== Chlorocebus sabaeus PRDX4, Peroxiredoxin 4 ==

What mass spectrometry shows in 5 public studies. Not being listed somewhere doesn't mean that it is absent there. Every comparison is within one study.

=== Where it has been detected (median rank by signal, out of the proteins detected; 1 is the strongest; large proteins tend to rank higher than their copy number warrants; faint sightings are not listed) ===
- COS-7 cells — #520 of 7900 (1 study)
- Vero E6 cells — #560 of 5100 (2 studies, 45 to 1100)
- Vero E6 cells (Chlorocebus sabaeus with Severe acute respiratory syndrome coronavirus 2) — #670 of 4300 (4 studies, 160 to 960)